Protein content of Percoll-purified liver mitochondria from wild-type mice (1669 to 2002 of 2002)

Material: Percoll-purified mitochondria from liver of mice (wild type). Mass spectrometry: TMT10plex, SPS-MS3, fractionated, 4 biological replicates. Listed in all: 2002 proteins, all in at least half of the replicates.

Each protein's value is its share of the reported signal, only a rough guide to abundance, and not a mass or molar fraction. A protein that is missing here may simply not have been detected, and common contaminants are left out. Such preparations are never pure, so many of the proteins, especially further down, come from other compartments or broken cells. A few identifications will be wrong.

Rank,Gene name,Protein,Share (ppm),Seen in,Known location
1669,Larp1,La-related protein 1,26,4/4,cytoplasm and cytoplasmic granule
1670,Pip4k2a/Pip4k2b,Phosphatidylinositol 5-phosphate 4-kinase type-2 alpha,26,4/4,cell membrane and nucleus
1671,Stard7,"StAR-related lipid transfer protein 7, mitochondrial",26,4/4,mitochondrion
1672,Keg1,Glycine N-acyltransferase-like protein Keg1,25,4/4,cytoplasm and cytoskeleton
1673,Tbrg4,FAST kinase domain-containing protein 4,25,4/4,mitochondrion
1674,Timm23,Mitochondrial import inner membrane translocase subunit Tim23,25,4/4,mitochondrion
1675,Treml1,Trem-like transcript 1 protein,25,4/4,cell membrane and cytoplasm
1676,Acad12,"Acyl-Coenzyme A dehydrogenase family, member 12",25,4/4,
1677,Sacm1l,Phosphatidylinositol-3-phosphatase SAC1,25,4/4,endoplasmic reticulum and Golgi
1678,Lig3,DNA ligase 3,25,4/4,nucleus
1679,Rab1a,Ras-related protein Rab-1A,25,4/4,Golgi and endoplasmic reticulum
1680,Sbds,Ribosome maturation protein SBDS,25,4/4,cytoplasm and nucleus
1681,Shank3,SH3 and multiple ankyrin repeat domains protein 3,25,4/4,cytoplasm and synapse
1682,Bax,Apoptosis regulator BAX,24,4/4,mitochondrion and cytoplasm
1683,Bst2,Bone marrow stromal antigen 2,24,4/4,Golgi and cell membrane
1684,Ccdc88b,Coiled-coil domain-containing protein 88B,24,4/4,membrane and cytoplasm
1685,Use1,Vesicle transport protein USE1,24,4/4,endoplasmic reticulum
1686,Cyp1a2/Cyp1a1,Cytochrome P450 1A2,24,4/4,endoplasmic reticulum and microsome membrane
1687,Serpina1c/Serpina1a,Alpha-1-antitrypsin 1-3,24,4/4,secreted
1688,Ssb,Lupus La protein homolog,24,4/4,nucleus
1689,Mtpap,"Poly(A) RNA polymerase, mitochondrial",24,4/4,cytoplasm and mitochondrion
1690,Pex11b,Peroxisomal membrane protein 11B,24,4/4,peroxisome
1691,Hkdc1,Hexokinase HKDC1,24,4/4,cytoplasm and mitochondrion
1692,Pgrmc2,Membrane-associated progesterone receptor component 2,24,4/4,membrane and nucleus
1693,Cth,Cystathionine gamma-lyase,24,4/4,cytoplasm
1694,Sirt3,NAD-dependent protein deacetylase sirtuin-3,24,4/4,mitochondrion and cytoplasm
1695,Eif4ebp1,Eukaryotic translation initiation factor 4E-binding protein 1,24,4/4,cytoplasm and nucleus
1696,Asgr1,Asialoglycoprotein receptor 1,24,4/4,membrane
1697,Eif4g3,Eukaryotic translation initiation factor 4 gamma 3,23,4/4,
1698,Camp,Cathelicidin antimicrobial peptide,23,4/4,secreted and vesicle
1699,Arg2,"Arginase-2, mitochondrial",23,4/4,mitochondrion
1700,Iqgap2,Ras GTPase-activating-like protein IQGAP2,23,4/4,
1701,Ctsk,Cathepsin K,23,4/4,lysosome and secreted
1702,Ung,Uracil-DNA glycosylase,23,4/4,mitochondrion and nucleus
1703,Kras/Nras,GTPase KRas,23,4/4,cell membrane and endomembrane system
1704,Tapbp,Tapasin,23,4/4,endoplasmic reticulum
1705,Nup214,Nuclear pore complex protein Nup214,23,4/4,nucleus and nuclear pore complex
1706,Prepl,Prolyl endopeptidase-like,23,4/4,cytoplasm and cytosol
1707,Fads2,Acyl-CoA 6-desaturase,23,4/4,endoplasmic reticulum
1708,Frmd4a,FERM domain-containing protein 4A,23,4/4,cytoplasm and cytoskeleton
1709,Coro7,Coronin-7,23,4/4,Golgi and cytoplasmic vesicle
1710,Got1,"Aspartate aminotransferase, cytoplasmic",23,4/4,cytoplasm
1711,Psmc2,26S proteasome regulatory subunit 7,23,4/4,cytoplasm
1712,Anpep,Aminopeptidase N,23,4/4,cell membrane
1713,Rab6a,Ras-related protein Rab-6A,23,4/4,Golgi and cytoplasmic vesicle
1714,Lsp1,Lymphocyte-specific protein 1,23,4/4,cell membrane
1715,Gosr1,Golgi SNAP receptor complex member 1,22,4/4,Golgi
1716,Fndc3a,Fibronectin type-III domain-containing protein 3A,22,4/4,Golgi
1717,Sec31a,Protein transport protein Sec31A,22,4/4,cytoplasm and cytoplasmic vesicle
1718,Csrp3,Cysteine and glycine-rich protein 3,22,4/4,nucleus and cytoplasm
1719,Yars1,"Tyrosine--tRNA ligase, cytoplasmic",22,4/4,cytoplasm and nucleus
1720,Acot7,Cytosolic acyl coenzyme A thioester hydrolase,22,4/4,cytoplasm and cytosol
1721,Chmp2a,Charged multivesicular body protein 2a,22,4/4,late endosome membrane and cytoplasm
1722,Uqcc5,Ubiquinol-cytochrome c reductase complex assembly factor 5,22,4/4,mitochondrion
1723,Pex26,Peroxisome assembly protein 26,21,3/4,peroxisome
1724,Maco1,Macoilin,21,4/4,rough endoplasmic reticulum membrane and nucleus
1725,Ogfod3,2-oxoglutarate and iron-dependent oxygenase domain-containing protein 3,21,4/4,membrane
1726,App,Amyloid-beta precursor protein,21,4/4,cell membrane and membrane
1727,Igfbp4,Insulin-like growth factor-binding protein 4,21,3/4,secreted
1728,Afp,Alpha-fetoprotein,21,4/4,secreted
1729,Khsrp,Far upstream element-binding protein 2,21,4/4,nucleus and cytoplasm
1730,Clcn7,H(+)/Cl(-) exchange transporter 7,21,4/4,lysosome
1731,Clasp1,CLIP-associating protein 1,21,4/4,
1732,Irgm1,Immunity-related GTPase family M protein 1,21,4/4,Golgi and cell membrane
1733,Smoc1,SPARC-related modular calcium-binding protein 1,21,4/4,secreted and extracellular space
1734,Dnajc2,DnaJ homolog subfamily C member 2,21,4/4,nucleus and cytoplasm
1735,Tap2,Antigen peptide transporter 2,20,4/4,endoplasmic reticulum
1736,Uba1,Ubiquitin-like modifier-activating enzyme 1,20,4/4,cytoplasm and mitochondrion
1737,Nceh1,Neutral cholesterol ester hydrolase 1,20,4/4,cell membrane and microsome
1738,Insr,Insulin receptor,20,4/4,cell membrane and recycling endosome membrane
1739,Ywhah,14-3-3 protein eta,20,4/4,cytoplasm
1740,Lnpk,Endoplasmic reticulum junction formation protein lunapark,20,4/4,endoplasmic reticulum
1741,Rab2a/Rab2b,Ras-related protein Rab-2A,20,4/4,endoplasmic reticulum and melanosome
1742,Tmx2,Thioredoxin-related transmembrane protein 2,20,4/4,endoplasmic reticulum and mitochondrion
1743,Tom1l2,TOM1-like protein 2,20,4/4,
1744,Ppfibp1,Liprin-beta-1,20,4/4,cytoplasm and cell cortex
1745,Arhgef2,Rho guanine nucleotide exchange factor 2,20,4/4,cytoplasm and cytoskeleton
1746,Csrp2,Cysteine and glycine-rich protein 2,20,4/4,nucleus
1747,Fundc2,FUN14 domain-containing protein 2,20,4/4,mitochondrion and nucleus
1748,Eml4,Echinoderm microtubule-associated protein-like 4,20,4/4,cytoplasm and cytoskeleton
1749,Gtpbp8,GTP-binding protein 8,20,4/4,
1750,Ap2b1/Ap1b1,AP-2 complex subunit beta,20,4/4,cell membrane and membrane
1751,Myo9a,Unconventional myosin-IXa,20,4/4,membrane and cytoplasm
1752,Rufy3,Protein RUFY3,20,4/4,cytoplasm and endomembrane system
1753,Bloc1s2,Biogenesis of lysosome-related organelles complex 1 subunit 2,20,4/4,cytoplasm and cytoskeleton
1754,Ccdc167,Coiled-coil domain-containing protein 167,20,4/4,membrane
1755,Azgp1,Zinc-alpha-2-glycoprotein,20,4/4,secreted
1756,Bcr/Abr,Breakpoint cluster region protein,20,4/4,postsynaptic density and cell projection
1757,Eno3,Beta-enolase,19,4/4,cytoplasm
1758,Pgm1,Phosphoglucomutase-1,19,4/4,cytoplasm
1759,Cpt1b,"Carnitine O-palmitoyltransferase 1, muscle isoform",19,4/4,mitochondrion
1760,Chmp4b,Charged multivesicular body protein 4b,19,4/4,cytoplasm and cytosol
1761,Trmt10c,tRNA methyltransferase 10 homolog C,19,4/4,mitochondrion
1762,Nucb2,Nucleobindin-2,19,4/4,cytoplasm and perikaryon
1763,Ggh,Gamma-glutamyl hydrolase,19,4/4,secreted and extracellular space
1764,Arfgap1,ADP-ribosylation factor GTPase-activating protein 1,19,4/4,cytoplasm and Golgi
1765,Lyz2/Lyz1,Lysozyme C-2,19,4/4,secreted
1766,Nin,Ninein,19,4/4,cytoplasm and cytoskeleton
1767,Arhgdia,Rho GDP-dissociation inhibitor 1,19,4/4,cytoplasm
1768,Acss1,"Acetyl-coenzyme A synthetase 2-like, mitochondrial",19,4/4,mitochondrion
1769,Tsg101,Tumor susceptibility gene 101 protein,19,4/4,cytoplasm and early endosome membrane
1770,Ncf2,Neutrophil cytosol factor 2,19,4/4,cytoplasm
1771,Gatm,"Glycine amidinotransferase, mitochondrial",19,4/4,mitochondrion
1772,Nme4,"Nucleoside diphosphate kinase, mitochondrial",18,4/4,mitochondrion
1773,Galk1,Galactokinase,18,4/4,
1774,Rps26,Small ribosomal subunit protein eS26,18,4/4,cytoplasm and cytosol
1775,Ptma,Prothymosin alpha,18,4/4,nucleus
1776,Srp54,Signal recognition particle subunit SRP54,18,4/4,nucleus and cytoplasm
1777,Slc25a25,Mitochondrial adenyl nucleotide antiporter SLC25A25,18,4/4,mitochondrion
1778,Ppfia2,Liprin-alpha-2,18,4/4,cytoplasm and cell surface
1779,Cd5l,CD5 antigen-like,18,4/4,secreted and cytoplasm
1780,Angptl3,Angiopoietin-related protein 3,18,4/4,secreted and cell projection
1781,Apbb1ip,Amyloid beta A4 precursor protein-binding family B member 1-interacting protein,18,4/4,cell membrane and cell projection
1782,Alkbh7,"Alpha-ketoglutarate-dependent dioxygenase alkB homolog 7, mitochondrial",17,4/4,mitochondrion
1783,Nap1l4,Nucleosome assembly protein 1-like 4,17,4/4,nucleus and cytoplasm
1784,Txn2,"Thioredoxin, mitochondrial",17,4/4,mitochondrion
1785,Gnmt,Glycine N-methyltransferase,17,4/4,cytoplasm
1786,Mapre1,Microtubule-associated protein RP/EB family member 1,17,4/4,cytoplasm and cytoskeleton
1787,Etf1,Eukaryotic peptide chain release factor subunit 1,17,4/4,cytoplasm
1788,Wdr1,WD repeat-containing protein 1,17,4/4,cytoplasm and cytoskeleton
1789,Hnrnph1/Hnrnph2,Heterogeneous nuclear ribonucleoprotein H,17,4/4,nucleus and nucleoplasm
1790,Cyp2d22,Cytochrome P450,17,4/4,
1791,Plcb3,"1-phosphatidylinositol 4,5-bisphosphate phosphodiesterase beta-3",17,4/4,cytoplasm and membrane
1792,Rab18,Ras-related protein Rab-18,17,4/4,endoplasmic reticulum and Golgi
1793,Oxct1,"Succinyl-CoA:3-ketoacid coenzyme A transferase 1, mitochondrial",17,4/4,mitochondrion
1794,Ptbp1,Polypyrimidine tract-binding protein 1,17,4/4,nucleus
1795,F5,Coagulation factor V,17,3/4,secreted
1796,Ptcd3,Small ribosomal subunit protein mS39,17,4/4,mitochondrion
1797,Letmd1,LETM1 domain-containing protein 1,17,4/4,mitochondrion and nucleus
1798,Dars2,"Aspartate--tRNA ligase, mitochondrial",17,4/4,mitochondrion
1799,Ccdc127,Coiled-coil domain-containing protein 127,16,4/4,
1800,Uso1,General vesicular transport factor p115,16,4/4,cytoplasm and cytosol
1801,Bpnt1,"3'(2'),5'-bisphosphate nucleotidase 1",16,4/4,
1802,Pdzd8,PDZ domain-containing protein 8,16,4/4,endoplasmic reticulum
1803,Caprin1,Caprin-1,16,4/4,cytoplasm and cytoplasmic ribonucleoprotein granule
1804,Tmed9,Transmembrane emp24 domain-containing protein 9,16,4/4,endoplasmic reticulum and Golgi
1805,Nemf,Ribosome quality control complex subunit NEMF,16,4/4,cytoplasm and cytosol
1806,Slc25a24,Mitochondrial adenyl nucleotide antiporter SLC25A24,16,4/4,mitochondrion
1807,Fkbp15,FK506-binding protein 15,16,4/4,cytoplasm and cell projection
1808,Dnm1l,Dynamin-1-like protein,16,4/4,cytoplasm and cytosol
1809,Ap2m1,AP-2 complex subunit mu,16,4/4,cell membrane and membrane
1810,Proc,Vitamin K-dependent protein C,16,4/4,secreted and Golgi
1811,Cntrob,Centrobin,15,4/4,cytoplasm and cytoskeleton
1812,Emc10,ER membrane protein complex subunit 10,15,4/4,secreted and endoplasmic reticulum
1813,Tomm5,Mitochondrial import receptor subunit TOM5 homolog,15,4/4,mitochondrion
1814,Serpine2,Glia-derived nexin,15,4/4,secreted and extracellular space
1815,Farsa,Phenylalanine--tRNA ligase alpha subunit,15,4/4,cytoplasm
1816,Sgpl1,Sphingosine-1-phosphate lyase 1,15,4/4,endoplasmic reticulum
1817,Hdhd2,Haloacid dehalogenase-like hydrolase domain-containing protein 2,15,4/4,
1818,Antkmt,Adenine nucleotide translocase lysine N-methyltransferase,15,4/4,mitochondrion
1819,Pklr,Pyruvate kinase PKLR,15,4/4,
1820,Pgm3,Phosphoacetylglucosamine mutase,15,4/4,
1821,Guf1,"Translation factor Guf1, mitochondrial",15,4/4,mitochondrion
1822,Adi1,Acireductone dioxygenase,15,4/4,cytoplasm and nucleus
1823,Sqstm1,Sequestosome-1,15,4/4,cytoplasmic vesicle and autophagosome
1824,1110059G10Rik,Uncharacterized protein KIAA1143 homolog,15,4/4,
1825,Sh3glb2,Endophilin-B2,15,4/4,cytoplasm
1826,Rab5a,Ras-related protein Rab-5A,15,4/4,cell membrane and early endosome membrane
1827,Hspa4,Heat shock 70 kDa protein 4,15,4/4,cytoplasm
1828,Napa,Alpha-soluble NSF attachment protein,14,4/4,cell membrane
1829,Wipf1,WAS/WASL-interacting protein family member 1,14,4/4,cytoplasmic vesicle and cytoplasm
1830,Abcb10,"ATP-binding cassette sub-family B member 10, mitochondrial",14,4/4,mitochondrion
1831,Utrn,Utrophin,14,3/4,
1832,Spast,Spastin,14,4/4,membrane and endoplasmic reticulum
1833,Gbf1,Golgi-specific brefeldin A-resistance guanine nucleotide exchange factor 1,14,4/4,Golgi and endoplasmic reticulum
1834,Pdlim4,PDZ and LIM domain protein 4,14,4/4,cytoplasm and cytoskeleton
1835,Asap1,"Arf-GAP with SH3 domain, ANK repeat and PH domain-containing protein 1",14,3/4,cytoplasm and membrane
1836,Mipep,Mitochondrial intermediate peptidase,14,3/4,mitochondrion
1837,Dnajc30,"DnaJ homolog subfamily C member 30, mitochondrial",14,4/4,mitochondrion
1838,Gpx4,Phospholipid hydroperoxide glutathione peroxidase GPX4,14,4/4,mitochondrion and cytoplasm
1839,Cc2d1a,Coiled-coil and C2 domain-containing protein 1A,14,4/4,cytoplasm and nucleus
1840,Tymp,Thymidine phosphorylase,14,4/4,
1841,Ubl4a,Ubiquitin-like protein 4A,14,4/4,cytoplasm and cytosol
1842,Psmb6,Proteasome subunit beta type-6,14,4/4,cytoplasm and nucleus
1843,Q3U595,Synaptic plasticity regulator PANTS,14,4/4,synapse and synaptic cleft
1844,Itgb3,Integrin beta-3,13,4/4,cell membrane and cell projection
1845,Foxred1,FAD-dependent oxidoreductase domain-containing protein 1,13,4/4,mitochondrion
1846,Bckdhb,"2-oxoisovalerate dehydrogenase subunit beta, mitochondrial",13,4/4,mitochondrion
1847,Cndp2,Cytosolic non-specific dipeptidase,13,4/4,cytoplasm
1848,Gcc1,GRIP and coiled-coil domain-containing protein 1,13,4/4,cytoplasm and Golgi
1849,Nudt2,Bis(5'-nucleosyl)-tetraphosphatase [asymmetrical],13,4/4,
1850,Ifi27l2b,Interferon alpha-inducible protein 27-like protein 2B,13,4/4,mitochondrion
1851,Ptpn11,Tyrosine-protein phosphatase non-receptor type 11,13,4/4,cytoplasm
1852,Eif3d,Eukaryotic translation initiation factor 3 subunit D,13,4/4,cytoplasm
1853,Pex13,Peroxisomal membrane protein PEX13,13,4/4,peroxisome
1854,Pcyt1a,Choline-phosphate cytidylyltransferase A,13,3/4,cytoplasm and cytosol
1855,Sft2d3,Vesicle transport protein SFT2C,13,4/4,membrane
1856,Hddc2,5'-deoxynucleotidase HDDC2,13,4/4,
1857,Cpsf6,Cleavage and polyadenylation specificity factor subunit 6,13,4/4,nucleus and nucleoplasm
1858,Bnip3,BCL2/adenovirus E1B 19 kDa protein-interacting protein 3,13,4/4,mitochondrion
1859,Chmp2b,Charged multivesicular body protein 2b,12,4/4,cytoplasm and cytosol
1860,Inpp5d,"Phosphatidylinositol 3,4,5-trisphosphate 5-phosphatase 1",12,4/4,cytoplasm and cell membrane
1861,Shmt1,"Serine hydroxymethyltransferase, cytosolic",12,4/4,cytoplasm
1862,Ltf,Lactotransferrin,12,4/4,secreted and cytoplasmic granule
1863,Sgk1,Serine/threonine-protein kinase Sgk1,12,4/4,cytoplasm and nucleus
1864,Pdk4,"[Pyruvate dehydrogenase (acetyl-transferring)] kinase isozyme 4, mitochondrial",12,4/4,mitochondrion
1865,Rab10,Ras-related protein Rab-10,12,4/4,cytoplasmic vesicle membrane and Golgi
1866,Mtx2,Metaxin-2,12,4/4,mitochondrion
1867,Psmc4,26S proteasome regulatory subunit 6B,12,4/4,cytoplasm and nucleus
1868,Cct5,T-complex protein 1 subunit epsilon,12,4/4,cytoplasm and cytoskeleton
1869,Trim25,E3 ubiquitin/ISG15 ligase TRIM25,12,4/4,cytoplasm and stress granule
1870,Marcks,Myristoylated alanine-rich C-kinase substrate,12,4/4,cell membrane and cytoplasm
1871,Rab5b,Ras-related protein Rab-5B,12,3/4,cell membrane and early endosome membrane
1872,Ddi2,Protein DDI1 homolog 2,12,4/4,cytoplasm and cytosol
1873,Hip1r,Huntingtin-interacting protein 1-related protein,12,3/4,cytoplasm and perinuclear region
1874,Macroh2a1/Macroh2a2,Core histone macro-H2A.1,12,4/4,nucleus and chromosome
1875,Atxn2l,Ataxin-2-like protein,11,3/4,membrane and cytoplasm
1876,Acp1,Low molecular weight phosphotyrosine protein phosphatase,11,4/4,cytoplasm
1877,Cap1,Adenylyl cyclase-associated protein 1,11,4/4,cell membrane
1878,Magt1,Dolichyl-diphosphooligosaccharide--protein glycosyltransferase subunit MAGT1,11,4/4,cell membrane and endoplasmic reticulum
1879,Pycr2,Pyrroline-5-carboxylate reductase 2,11,4/4,cytoplasm and mitochondrion
1880,Psme1,Proteasome activator complex subunit 1,11,4/4,
1881,Oxld1,Oxidoreductase-like domain-containing protein 1,11,4/4,
1882,D2hgdh,"D-2-hydroxyglutarate dehydrogenase, mitochondrial",11,3/4,mitochondrion
1883,Ube2v2/Ube2v1,Ubiquitin-conjugating enzyme E2 variant 2,11,4/4,
1884,Slc25a39,Mitochondrial glutathione transporter SLC25A39,11,4/4,mitochondrion
1885,Ruvbl1,RuvB-like 1,11,3/4,nucleus and nucleoplasm
1886,Plod1,"Procollagen-lysine,2-oxoglutarate 5-dioxygenase 1",11,3/4,rough endoplasmic reticulum membrane
1887,Bud31,Protein BUD31 homolog,11,4/4,nucleus
1888,Strn,Striatin,11,4/4,cytoplasm and membrane
1889,Ccdc191,Coiled-coil domain containing 191,11,4/4,
1890,Pex10,Peroxisome biogenesis factor 10,11,2/4,peroxisome
1891,Tmed10,Transmembrane emp24 domain-containing protein 10,11,4/4,endoplasmic reticulum and Golgi
1892,Oma1,"Metalloendopeptidase OMA1, mitochondrial",10,4/4,mitochondrion
1893,Mrps10,Small ribosomal subunit protein uS10m,10,4/4,mitochondrion
1894,Nipsnap2,Protein NipSnap homolog 2,10,4/4,mitochondrion and cytoplasm
1895,Tmed4,Transmembrane emp24 domain-containing protein 4,10,4/4,endoplasmic reticulum
1896,Dync1i2,Cytoplasmic dynein 1 intermediate chain 2,10,4/4,cytoplasm and cytoskeleton
1897,Pcnt,Pericentrin,10,4/4,cytoplasm and cytoskeleton
1898,Rnaset2b/Rnaset2a,Ribonuclease T2-B,10,3/4,secreted and lysosome
1899,Tpr,Nucleoprotein TPR,10,4/4,nucleus and nuclear pore complex
1900,Vps37c,Vacuolar protein sorting-associated protein 37C,10,4/4,late endosome membrane
1901,Ptprd,Receptor-type tyrosine-protein phosphatase delta,9.8,4/4,membrane
1902,Cyp2c23,Cytochrome P450 2C44,9.8,4/4,endoplasmic reticulum and microsome membrane
1903,Igfbp1,Insulin-like growth factor-binding protein 1,9.8,4/4,secreted
1904,Eefsec,Selenocysteine-specific elongation factor,9.8,4/4,cytoplasm and nucleus
1905,Ranbp2,E3 SUMO-protein ligase RanBP2,9.7,4/4,nucleus and nuclear pore complex
1906,Numa1,Nuclear mitotic apparatus protein 1,9.6,3/4,nucleus and nucleoplasm
1907,Plg,Plasminogen,9.6,3/4,secreted
1908,Siglec1,Sialoadhesin,9.4,4/4,cell membrane and secreted
1909,Nfxl1,"Nuclear transcription factor, X-box binding-like 1",9.4,4/4,
1910,Tes,Testin,9.1,4/4,cytoplasm and cell junction
1911,Eif4b,Eukaryotic translation initiation factor 4B,9.1,4/4,
1912,Dtx3l,E3 ubiquitin-protein ligase DTX3L,9,4/4,cytoplasm and nucleus
1913,Dhfr,Dihydrofolate reductase,9,4/4,mitochondrion and cytoplasm
1914,Tpm3,Tropomyosin alpha-3 chain,8.9,4/4,cytoplasm and cytoskeleton
1915,Noa1,Nitric oxide-associated protein 1,8.8,4/4,mitochondrion
1916,Capg,Macrophage-capping protein,8.8,4/4,nucleus and cytoplasm
1917,Fdps,Farnesyl pyrophosphate synthase,8.7,4/4,cytoplasm
1918,Cyp4a10,Cytochrome P450 4A10,8.7,3/4,endoplasmic reticulum and microsome membrane
1919,Sec11a,Signal peptidase complex catalytic subunit SEC11A,8.5,4/4,endoplasmic reticulum
1920,Rpp25l,Ribonuclease P protein subunit p25-like protein,8.5,4/4,nucleus
1921,Itgb2,Integrin beta-2,8.1,4/4,cell membrane and membrane raft
1922,Bcl2l1,Bcl-2-like protein 1,8,4/4,mitochondrion and nucleus
1923,Abhd6,Monoacylglycerol lipase ABHD6,8,3/4,late endosome membrane and lysosome
1924,AI182371,Expressed sequence AI182371,7.8,3/4,
1925,Gsn,Gelsolin,7.8,4/4,cytoplasm and cytoskeleton
1926,Erap1,Endoplasmic reticulum aminopeptidase 1,7.8,4/4,endoplasmic reticulum
1927,Selenos,Selenoprotein S,7.7,3/4,endoplasmic reticulum and cytoplasm
1928,Nudcd2,NudC domain-containing protein 2,7.7,4/4,chromosome and centromere
1929,Sdhd,"Succinate dehydrogenase [ubiquinone] cytochrome b small subunit, mitochondrial",7.6,4/4,mitochondrion
1930,Vamp3,Vesicle-associated membrane protein 3,7.5,4/4,early endosome membrane and recycling endosome membrane
1931,Ehd3,EH domain-containing protein 3,7.4,3/4,recycling endosome membrane and cell membrane
1932,Zfand2b,AN1-type zinc finger protein 2B,7.4,3/4,endoplasmic reticulum
1933,Cyb5r1,NADH-cytochrome b5 reductase 1,7.4,4/4,membrane
1934,Lamp2,Lysosome-associated membrane glycoprotein 2,7.3,3/4,lysosome and endosome membrane
1935,Nbr1,Next to BRCA1 gene 1 protein,7.3,3/4,cytoplasm and cytoplasmic vesicle
1936,Dpyd,Dihydropyrimidine dehydrogenase [NADP(+)],7.3,4/4,cytoplasm
1937,Eif2s1,Eukaryotic translation initiation factor 2 subunit 1,7.1,4/4,cytoplasm and stress granule
1938,B4galnt1,"Beta-1,4 N-acetylgalactosaminyltransferase 1",7.1,4/4,Golgi
1939,Strap,Serine-threonine kinase receptor-associated protein,7,4/4,cytoplasm and nucleus
1940,Pon1,Serum paraoxonase/arylesterase 1,7,2/4,secreted and extracellular space
1941,Atl3,Atlastin-3,7,4/4,endoplasmic reticulum
1942,Immp2l,Mitochondrial inner membrane protease subunit 2,7,3/4,mitochondrion
1943,Itga6,Integrin alpha-6,6.9,4/4,cell membrane
1944,Nmt1,Glycylpeptide N-tetradecanoyltransferase 1,6.8,3/4,cytoplasm and cytosol
1945,P4ha1,Prolyl 4-hydroxylase subunit alpha-1,6.8,3/4,endoplasmic reticulum
1946,Zc3hav1,Zinc finger CCCH-type antiviral protein 1,6.7,3/4,cytoplasm and nucleus
1947,Akt1s1,Proline-rich AKT1 substrate 1,6.7,4/4,cytoplasm and cytosol
1948,Cbx3,Chromobox protein homolog 3,6.7,3/4,nucleus
1949,Psmd4,26S proteasome non-ATPase regulatory subunit 4,6.6,4/4,
1950,Ndufa3,NADH dehydrogenase [ubiquinone] 1 alpha subcomplex subunit 3,6.6,4/4,mitochondrion
1951,Tnni3,"Troponin I, cardiac muscle",6.5,3/4,
1952,Slc26a1,Sulfate anion transporter 1,6.4,3/4,cell membrane and basolateral cell membrane
1953,Btd,Biotinidase,6.2,3/4,secreted and extracellular space
1954,Col6a3,"Collagen, type VI, alpha 3",6,3/4,
1955,Osbpl8,Oxysterol-binding protein-related protein 8,6,3/4,endoplasmic reticulum and nucleus
1956,Rhoa,Transforming protein RhoA,5.9,3/4,cell membrane and cytoplasm
1957,Exog,"Nuclease EXOG, mitochondrial",5.8,3/4,mitochondrion
1958,Aadac,Arylacetamide deacetylase,5.4,3/4,endoplasmic reticulum and microsome membrane
1959,Ndufaf5,"Arginine-hydroxylase NDUFAF5, mitochondrial",5.3,3/4,mitochondrion
1960,Incenp,Inner centromere protein,5.2,3/4,chromosome and centromere
1961,Tpt1,Translationally-controlled tumor protein,5.1,3/4,cytoplasm
1962,Hccs,Holocytochrome c-type synthase,5,2/4,mitochondrion and membrane
1963,Glipr2,Golgi-associated plant pathogenesis-related protein 1,4.9,3/4,Golgi
1964,Ociad2,OCIA domain-containing protein 2,4.7,2/4,endosome and mitochondrion
1965,Eif4g2,Eukaryotic translation initiation factor 4 gamma 2,4.6,2/4,
1966,Lum,Lumican,4.5,2/4,secreted and extracellular space
1967,Nap1l1,Nucleosome assembly protein 1-like 1,4.4,3/4,nucleus and cytoplasm
1968,Ndufb3,NADH dehydrogenase [ubiquinone] 1 beta subcomplex subunit 3,4.4,3/4,mitochondrion
1969,Ckmt2,"Creatine kinase S-type, mitochondrial",4.4,3/4,mitochondrion
1970,H6pd,GDH/6PGL endoplasmic bifunctional protein,4.2,2/4,endoplasmic reticulum
1971,Gtpbp6,Putative GTP-binding protein 6,4.1,2/4,
1972,Stx7,Syntaxin-7,4,3/4,
1973,Mrpl45,Large ribosomal subunit protein mL45,4,2/4,mitochondrion
1974,Marcksl1,MARCKS-related protein,4,3/4,cytoplasm and cytoskeleton
1975,Q6PIU9,Uncharacterized protein FLJ45252 homolog,3.9,3/4,
1976,Gpd1l,Glycerol-3-phosphate dehydrogenase 1-like protein,3.7,2/4,cytoplasm
1977,Dhrsx,Polyprenol dehydrogenase,3.7,2/4,lipid droplet and secreted
1978,Luzp1,Leucine zipper protein 1,3.5,2/4,cytoplasm and cytoskeleton
1979,Rap1b/Rap1a,Ras-related protein Rap-1b,3.4,3/4,cell membrane and cytoplasm
1980,Comtd1,Catechol O-methyltransferase domain-containing protein 1,3.3,2/4,membrane
1981,Rabep1,Rab GTPase-binding effector protein 1,3.2,2/4,cytoplasm and early endosome
1982,Dync1li1,Cytoplasmic dynein 1 light intermediate chain 1,3,2/4,cytoplasm and chromosome
1983,Pptc7,Protein phosphatase PTC7 homolog,2.9,2/4,mitochondrion
1984,Ncf1,Neutrophil cytosol factor 1,2.9,2/4,cytoplasm and cytosol
1985,Degs1,Sphingolipid delta(4)-desaturase DES1,2.9,2/4,mitochondrion and endoplasmic reticulum
1986,Ttc19,"Tetratricopeptide repeat protein 19, mitochondrial",2.6,2/4,mitochondrion
1987,Aldh1l2,Mitochondrial 10-formyltetrahydrofolate dehydrogenase,2.6,2/4,mitochondrion
1988,Cdk5rap3,CDK5 regulatory subunit-associated protein 3,2.5,2/4,endoplasmic reticulum and cytoplasm
1989,Eps15l1,Epidermal growth factor receptor substrate 15-like 1,2.3,2/4,cell membrane and nucleus
1990,Ugdh,UDP-glucose 6-dehydrogenase,2,2/4,
1991,Q8BN57,Protein C3orf33 homolog,1.9,2/4,membrane
1992,Gnptg,N-acetylglucosamine-1-phosphotransferase subunit gamma,1.8,2/4,secreted and Golgi
1993,Selenof,Selenoprotein F,1.7,2/4,endoplasmic reticulum
1994,Abhd16a,Phosphatidylserine lipase ABHD16A,1.6,2/4,membrane
1995,Pdxdc1,Pyridoxal-dependent decarboxylase domain-containing protein 1,1.3,2/4,
1996,Snap23,Synaptosomal-associated protein 23,1.3,2/4,cell membrane and synapse
1997,Fkbp5,Peptidyl-prolyl cis-trans isomerase FKBP5,1.3,2/4,cytoplasm and nucleus
1998,Ptprf,Receptor-type tyrosine-protein phosphatase F,1.3,2/4,membrane
1999,Qrsl1,"Glutamyl-tRNA(Gln) amidotransferase subunit A, mitochondrial",1.2,2/4,mitochondrion
2000,Ifih1,Interferon-induced helicase C domain-containing protein 1,0.98,2/4,cytoplasm and nucleus
2001,Fabp7,"Fatty acid-binding protein, brain",0.32,2/4,cytoplasm
2002,Psmd11,26S proteasome non-ATPase regulatory subunit 11,0.27,2/4,